Title: OsJ_11892 (Uncharacterized protein) in Oryza sativa [B9FA08]

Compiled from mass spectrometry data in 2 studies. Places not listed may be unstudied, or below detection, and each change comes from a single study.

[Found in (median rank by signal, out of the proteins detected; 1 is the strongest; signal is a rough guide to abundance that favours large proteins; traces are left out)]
  seed; no. 2000 of 6000 (1 study)
  leaf; no. 4200 of 7700 (2 studies, 3000 to 5500)

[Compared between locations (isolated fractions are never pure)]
  seed vs leaf [Oryza sativa]: 4.1× higher (n=3)